Cytochrome c-1 (Cyt-c-d) in Drosophila melanogaster

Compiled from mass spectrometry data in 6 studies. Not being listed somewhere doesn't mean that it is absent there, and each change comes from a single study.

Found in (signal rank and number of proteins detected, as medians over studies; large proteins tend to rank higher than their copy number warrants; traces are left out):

testis: #160 of 5700 (1 study)
whole body: #730 of 4300 (2 studies, 430 to 1000)
female reproductive tract: #610 of 1700 (1 study)
prepupa: #4300 of 6900 (1 study)

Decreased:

indirect flight muscles of adult Drosophila melanogaster; salm knockdown vs wild type: 1.9x (n=2)

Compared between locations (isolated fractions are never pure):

Drosophila melanogaster; jump muscle vs flight muscle: 3x lower (n=2)